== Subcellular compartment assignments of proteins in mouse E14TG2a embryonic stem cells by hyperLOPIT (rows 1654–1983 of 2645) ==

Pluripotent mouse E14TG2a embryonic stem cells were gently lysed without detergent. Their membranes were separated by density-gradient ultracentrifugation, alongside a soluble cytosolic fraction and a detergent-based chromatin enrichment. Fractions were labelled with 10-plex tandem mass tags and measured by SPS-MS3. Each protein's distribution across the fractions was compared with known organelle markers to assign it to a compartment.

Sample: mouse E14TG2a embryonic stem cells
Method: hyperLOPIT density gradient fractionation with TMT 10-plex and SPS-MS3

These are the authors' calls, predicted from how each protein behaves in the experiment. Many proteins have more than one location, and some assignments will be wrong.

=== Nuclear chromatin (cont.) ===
Gene name	Name
Hmga2	High mobility group protein HMGI-C
Hmgb1	High mobility group protein B1
Hmgb2	High mobility group protein B2
Hmgb3	High mobility group protein B3
Hmgn1	Non-histone chromosomal protein HMG-14
Hmgn2	Non-histone chromosomal protein HMG-17
Hp1bp3	Heterochromatin protein 1-binding protein 3
Hpf1	Histone PARylation factor 1
Incenp	Inner centromere protein
Ing4	Inhibitor of growth protein 4
Ino80	Chromatin-remodeling ATPase INO80
Ino80d	INO80 complex subunit D
Jade1	Protein Jade-1
Jarid2	Protein Jumonji
Kat7	Histone acetyltransferase KAT7
Kdm1a	Lysine-specific histone demethylase 1A
Kdm2a	Lysine-specific demethylase 2A
Kdm2b	Lysine-specific demethylase 2B
Kdm4c	Lysine-specific demethylase 4C
Kdm5a	Lysine-specific demethylase 5A
Kdm5b	Lysine-specific demethylase 5B
Kdm6a	Lysine-specific demethylase 6A
Kif20b	Kinesin-like protein KIF20B
Kif22	Kinesin-like protein KIF22
Kif2c	Kinesin-like protein KIF2C
Kif4	Chromosome-associated kinesin KIF4
Kifc1	Kinesin-like protein KIFC1
Klf4	Krueppel-like factor 4
Klf5	Krueppel-like factor 5
Kmt2a	Histone-lysine N-methyltransferase 2A
Kmt2b	Histone-lysine N-methyltransferase 2B
Kmt2d	Histone-lysine N-methyltransferase 2D
L3mbtl2	Lethal(3)malignant brain tumor-like protein 2
LRWD1	Leucine-rich repeat and WD repeat-containing protein 1
Lig3	DNA ligase 3
Lmna	Prelamin-A/C
Lmnb1	Lamin-B1
Lmnb2	Lamin-B2
Macroh2a1	Core histone macro-H2A.1
Macroh2a2	Core histone macro-H2A.2
Mafg	Transcription factor MafG
Mau2	MAU2 chromatid cohesion factor homolog
Max	Protein max
Maz	Myc-associated zinc finger protein
Mbd3	Methyl-CpG-binding domain protein 3
Mbtd1	MBT domain-containing protein 1
Mcrs1	Microspherule protein 1
Mdc1	Mediator of DNA damage checkpoint protein 1
Meaf6	Chromatin modification-related protein MEAF6
Mecp2	Methyl-CpG-binding protein 2
Mis18bp1	Mis18-binding protein 1
Mnd1	Meiotic nuclear division protein 1 homolog
Mnt	Max-binding protein MNT
Morf4l1	Mortality factor 4-like protein 1
Mpg	DNA-3-methyladenine glycosylase
Mphosph8	M-phase phosphoprotein 8
Mre11	Double-strand break repair protein MRE11
Mta1	Metastasis-associated protein MTA1
Mta2	Metastasis-associated protein MTA2
Mta3	Metastasis-associated protein MTA3
Mybl2	Myb-related protein B
Mysm1	Deubiquitinase MYSM1
Naa40	N-alpha-acetyltransferase 40
Nacc1	Nucleus accumbens-associated protein 1
Nanog	Homeobox protein NANOG
Nbn	Nibrin
Nfyb	Nuclear transcription factor Y subunit beta
Nfyc	Nuclear transcription factor Y subunit gamma
Nipbl	Nipped-B-like protein
Nr2c1	Nuclear receptor subfamily 2 group C member 1
Nrf1	Nuclear respiratory factor 1
Nsd1	Histone-lysine N-methyltransferase, H3 lysine-36 specific
Nsmce3	Non-structural maintenance of chromosomes element 3 homolog
Nup188	Nucleoporin NUP188
Orc1	Origin recognition complex subunit 1
Orc2	Origin recognition complex subunit 2
Orc3	Origin recognition complex subunit 3
Orc4	Origin recognition complex subunit 4
Orc5	Origin recognition complex subunit 5
Parp1	Poly [ADP-ribose] polymerase 1
Parp2	Poly [ADP-ribose] polymerase 2
Paxip1	PAX-interacting protein 1
Pbrm1	Protein polybromo-1
Pcgf6	Polycomb group RING finger protein 6
Pclaf	PCNA-associated factor
Pds5a	Sister chromatid cohesion protein PDS5 homolog A
Pds5b	Sister chromatid cohesion protein PDS5 homolog B
Phf10	PHD finger protein 10
Phf14	PHD finger protein 14
Phf20	PHD finger protein 20
Phf8	Histone lysine demethylase PHF8
Phip	PH-interacting protein
Pias4	E3 SUMO-protein ligase PIAS4
Pnkp	Bifunctional polynucleotide phosphatase/kinase
Polb	DNA polymerase beta
Pom121	Nuclear envelope pore membrane protein POM 121
Pou2f1	POU domain, class 2, transcription factor 1
Pou5f1	POU domain, class 5, transcription factor 1
Psip1	PC4 and SFRS1-interacting protein
Psmc3ip	Homologous-pairing protein 2 homolog
Pwwp3a	PWWP domain-containing DNA repair factor 3A
Rad21	Double-strand-break repair protein rad21 homolog
Rad50	DNA repair protein RAD50
Ranbp2	E3 SUMO-protein ligase RanBP2
Rbbp4	Histone-binding protein RBBP4
Rbpj	Recombining binding protein suppressor of hairless
Rcc1	Regulator of chromosome condensation
Rcc2	Protein RCC2
Rcor2	REST corepressor 2
Rest	RE1-silencing transcription factor
Rfc1	Replication factor C subunit 1
Rfc2	Replication factor C subunit 2
Rfc3	Replication factor C subunit 3
Rfc4	Replication factor C subunit 4
Rfx1	MHC class II regulatory factor RFX1
Rif1	Telomere-associated protein RIF1
Rmi1	RecQ-mediated genome instability protein 1
Rnf2	E3 ubiquitin-protein ligase RING2
Rxrb	Retinoic acid receptor RXR-beta
Rybp	RING1 and YY1-binding protein
Sall1	Sal-like protein 1
Sall4	Sal-like protein 4
Sap130	Histone deacetylase complex subunit SAP130
Sap30	Histone deacetylase complex subunit SAP30
Sephs1	Selenide, water dikinase 1
Sgf29	SAGA-associated factor 29
Sgo2a	Shugoshin 2A
Shprh	E3 ubiquitin-protein ligase SHPRH
Sin3a	Paired amphipathic helix protein Sin3a
Smarca1	SWI/SNF-related matrix-associated actin-dependent regulator of chromatin subfamily A member 1
Smarca4	SWI/SNF-related matrix-associated actin-dependent regulator of chromatin subfamily A member 4
Smarca5	SWI/SNF-related matrix-associated actin-dependent regulator of chromatin subfamily A member 5
Smarcad1	SWI/SNF-related matrix-associated actin-dependent regulator of chromatin subfamily A containing DEAD/H box 1
Smarcc1	SWI/SNF complex subunit SMARCC1
Smarcd1	SWI/SNF-related matrix-associated actin-dependent regulator of chromatin subfamily D member 1
Smarcd2	SWI/SNF-related matrix-associated actin-dependent regulator of chromatin subfamily D member 2
Smarce1	SWI/SNF-related matrix-associated actin-dependent regulator of chromatin subfamily E member 1
Smc1a	Structural maintenance of chromosomes protein 1A
Smc3	Structural maintenance of chromosomes protein 3
Smchd1	Structural maintenance of chromosomes flexible hinge domain-containing protein 1
Sox2	Transcription factor SOX-2
Spen	Msx2-interacting protein
Srbd1	S1 RNA-binding domain-containing protein 1
Ss18	Protein SSXT
Stag1	Cohesin subunit SA-1
Stag2	Cohesin subunit SA-2
Stag3	Cohesin subunit SA-3
Suds3	Sin3 histone deacetylase corepressor complex component SDS3
Suz12	Polycomb protein Suz12
Taf5	Transcription initiation factor TFIID subunit 5
Taf6	Transcription initiation factor TFIID subunit 6
Tbp	TATA-box-binding protein
Tcf20	Transcription factor 20
Tcf7l1	Transcription factor 7-like 1
Terf1	Telomeric repeat-binding factor 1
Terf2	Telomeric repeat-binding factor 2
Terf2ip	Telomeric repeat-binding factor 2-interacting protein 1
Tet1	Methylcytosine dioxygenase TET1
Tfcp2l1	Transcription factor CP2-like protein 1
Thyn1	Thymocyte nuclear protein 1
Tlk1	Serine/threonine-protein kinase tousled-like 1
Tlk2	Serine/threonine-protein kinase tousled-like 2
Tmpo	Lamina-associated polypeptide 2, isoforms alpha/zeta
Top1	DNA topoisomerase 1
Top2a	DNA topoisomerase 2-alpha
Top2b	DNA topoisomerase 2-beta
Topbp1	DNA topoisomerase 2-binding protein 1
Tp53	Cellular tumor antigen p53
Trrap	Transformation/transcription domain-associated protein
Ubp1	Upstream-binding protein 1
Ubtf	Nucleolar transcription factor 1
Uhrf1	E3 ubiquitin-protein ligase UHRF1
Usf1	Upstream stimulatory factor 1
Usp3	Ubiquitin carboxyl-terminal hydrolase 3
Utf1	Undifferentiated embryonic cell transcription factor 1
Vrk1	Serine/threonine-protein kinase VRK1
Vrk3	Serine/threonine-protein kinase VRK3
Wapl	Wings apart-like protein homolog
Wdr5	WD repeat-containing protein 5
Wiz	Protein Wiz
Xrcc1	DNA repair protein XRCC1
Yeats4	YEATS domain-containing protein 4
Yy1	Transcriptional repressor protein YY1
Zfp292	Zinc finger protein 292
Zmym3	Zinc finger MYM-type protein 3
Znf12	Zinc finger protein 12
Znf143	Zinc finger protein 143
Znf22	Zinc finger protein 22
Znf280c	Zinc finger protein 280C
Znf48	Zinc finger protein 48
Znf512	Zinc finger protein 512
Znf629	Zinc finger protein 629
Znf638	Zinc finger protein 638

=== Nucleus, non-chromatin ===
Symbol	Name	Note
Aatf	Protein AATF	
Abt1	Activator of basal transcription 1	
Acin1	Apoptotic chromatin condensation inducer in the nucleus	
Aen	Apoptosis-enhancing nuclease	
Alkbh5	RNA demethylase ALKBH5	
Alyref	THO complex subunit 4	
Api5	Apoptosis inhibitor 5	
Aqr	RNA helicase aquarius	
Bcas2	Pre-mRNA-splicing factor SPF27	
Bop1	Ribosome biogenesis protein BOP1	
Brix1	Ribosome biogenesis protein BRX1 homolog	
Bub3	Mitotic checkpoint protein BUB3	
Bud31	Protein BUD31 homolog	
Bysl	Bystin	
Ccar1	Cell division cycle and apoptosis regulator protein 1	annotated in UniProt as cytoplasm and perinuclear region
Ccdc12	Coiled-coil domain-containing protein 12	
Ccdc86	Coiled-coil domain-containing protein 86	
Ccnk	Cyclin-K	
Cdc40	Pre-mRNA-processing factor 17	
Cdc5l	Cell division cycle 5-like protein	
Cdk12	Cyclin-dependent kinase 12	
Cdkn2aip	CDKN2A-interacting protein	
Cebpz	CCAAT/enhancer-binding protein zeta	
Celf1	CUGBP Elav-like family member 1	
Champ1	Chromosome alignment-maintaining phosphoprotein 1	
Cherp	Calcium homeostasis endoplasmic reticulum protein	annotated in UniProt as cytoplasm and perinuclear region
Cirbp	Cold-inducible RNA-binding protein	
Cmss1	Protein CMSS1	
Cpsf1	Cleavage and polyadenylation specificity factor subunit 1	
Cpsf2	Cleavage and polyadenylation specificity factor subunit 2	
Cpsf3	Cleavage and polyadenylation specificity factor subunit 3	
Cpsf6	Cleavage and polyadenylation specificity factor subunit 6	
Cpsf7	Cleavage and polyadenylation specificity factor subunit 7	
Crnkl1	Crooked neck-like protein 1	
Cstf1	Cleavage stimulation factor subunit 1	
Cstf2	Cleavage stimulation factor subunit 2	
Cstf2t	Cleavage stimulation factor subunit 2 tau variant	
Cstf3	Cleavage stimulation factor subunit 3	
Cwc15	Spliceosome-associated protein CWC15 homolog	
Cwc22	Pre-mRNA-splicing factor CWC22 homolog	
Dazap1	DAZ-associated protein 1	
Dcaf13	DDB1- and CUL4-associated factor 13	
Ddx10	Probable ATP-dependent RNA helicase DDX10	
Ddx17	Probable ATP-dependent RNA helicase DDX17	
Ddx18	ATP-dependent RNA helicase DDX18	
Ddx21	Nucleolar RNA helicase 2	
Ddx24	ATP-dependent RNA helicase DDX24	
Ddx27	Probable ATP-dependent RNA helicase DDX27	
Ddx39a	ATP-dependent RNA helicase DDX39A	
Ddx39b	Spliceosome RNA helicase Ddx39b	
Ddx41	Probable ATP-dependent RNA helicase DDX41	
Ddx42	ATP-dependent RNA helicase DDX42	
Ddx47	Probable ATP-dependent RNA helicase DDX47	
Ddx49	Probable ATP-dependent RNA helicase DDX49	
Ddx5	Probable ATP-dependent RNA helicase DDX5	
Ddx50	ATP-dependent RNA helicase DDX50	
Ddx51	ATP-dependent RNA helicase DDX51	
Ddx52	Probable ATP-dependent RNA helicase DDX52	
Ddx54	ATP-dependent RNA helicase DDX54	
Ddx56	Probable ATP-dependent RNA helicase DDX56	
Dgcr8	Microprocessor complex subunit DGCR8	
Dhx15	ATP-dependent RNA helicase DHX15	
Dhx33	ATP-dependent RNA helicase DHX33	
Dido1	Death-inducer obliterator 1	
Dkc1	H/ACA ribonucleoprotein complex subunit DKC1	
Dnajc17	DnaJ homolog subfamily C member 17	
Dnttip2	Deoxynucleotidyltransferase terminal-interacting protein 2	
Ebna1bp2	Probable rRNA-processing protein EBP2	
Eftud2	116 kDa U5 small nuclear ribonucleoprotein component	
Eif4a3	Eukaryotic initiation factor 4A-III	
Elavl1	ELAV-like protein 1	
Emg1	Ribosomal RNA small subunit methyltransferase NEP1	
Enox1	Ecto-NOX disulfide-thiol exchanger 1	annotated in UniProt as cell membrane and secreted
Ercc3	General transcription and DNA repair factor IIH helicase/translocase subunit XPB	
Erh	Enhancer of rudimentary homolog	
Esf1	ESF1 homolog	
Ewsr1	RNA-binding protein EWS	
Exosc10	Exosome complex component 10	
Exosc2	Exosome complex component RRP4	
Exosc3	Exosome complex component RRP40	
Exosc4	Exosome complex component RRP41	
Exosc5	Exosome complex component RRP46	
Exosc7	Exosome complex exonuclease RRP42	
Exosc8	Exosome complex component RRP43	
Exosc9	Exosome complex component RRP45	
Fam76b	Protein FAM76B	
Fbl	rRNA 2'-O-methyltransferase fibrillarin	
Fcf1	rRNA-processing protein FCF1 homolog	
Fip1l1	Pre-mRNA 3'-end-processing factor FIP1	
Fsaf1	40S small subunit processome assembly factor 1	
Ftsj3	pre-rRNA 2'-O-ribose RNA methyltransferase FTSJ3	
Fubp1	Far upstream element-binding protein 1	
Fus	RNA-binding protein FUS	
Gar1	H/ACA ribonucleoprotein complex subunit 1	
Gnl2	Nucleolar GTP-binding protein 2	
Gnl3	Guanine nucleotide-binding protein-like 3	
Gtf2h1	General transcription factor IIH subunit 1	
Gtpbp4	GTP-binding protein 4	
Hnrnpa0	Heterogeneous nuclear ribonucleoprotein A0	
Hnrnpa1	Heterogeneous nuclear ribonucleoprotein A1	
Hnrnpa3	Heterogeneous nuclear ribonucleoprotein A3	
Hnrnpab	Heterogeneous nuclear ribonucleoprotein A/B	
Hnrnpd	Heterogeneous nuclear ribonucleoprotein D0	
Hnrnph1	Heterogeneous nuclear ribonucleoprotein H	
Hnrnph2	Heterogeneous nuclear ribonucleoprotein H2	
Hnrnpk	Heterogeneous nuclear ribonucleoprotein K	
Hnrnpll	Heterogeneous nuclear ribonucleoprotein L-like	
Hnrnpm	Heterogeneous nuclear ribonucleoprotein M	
Hnrnpu	Heterogeneous nuclear ribonucleoprotein U	
Hnrnpul2	Heterogeneous nuclear ribonucleoprotein U-like protein 2	
Ik	Protein Red	
Ilf2	Interleukin enhancer-binding factor 2	
Ilf3	Interleukin enhancer-binding factor 3	
Ilkap	Integrin-linked kinase-associated serine/threonine phosphatase 2C	annotated in UniProt as cytoplasm
Imp3	U3 small nucleolar ribonucleoprotein protein IMP3	
Imp4	U3 small nucleolar ribonucleoprotein protein IMP4	
IntS13	Integrator complex subunit 13	
Ints1	Integrator complex subunit 1	
Ints12	Integrator complex subunit 12	
Ints14	Integrator complex subunit 14	
Ints2	Integrator complex subunit 2	
Ints3	Integrator complex subunit 3	
Ints4	Integrator complex subunit 4	
Ints7	Integrator complex subunit 7	
Ints9	Integrator complex subunit 9	
Isg20l2	Interferon-stimulated 20 kDa exonuclease-like 2	
Isy1	Pre-mRNA-splicing factor ISY1 homolog	
Jmjd1c	Probable JmjC domain-containing histone demethylation protein 2C	
Khdc4	KH homology domain-containing protein 4	
Khdrbs1	KH domain-containing, RNA-binding, signal transduction-associated protein 1	
Khsrp	Far upstream element-binding protein 2	
Kif20a	Kinesin-like protein KIF20A	annotated in UniProt as Golgi and cytoplasm
Kin	DNA/RNA-binding protein KIN17	
Knop1	Lysine-rich nucleolar protein 1	
Kri1	Protein KRI1 homolog	
Krr1	KRR1 small subunit processome component homolog	
Leng8	Leukocyte receptor cluster member 8 homolog	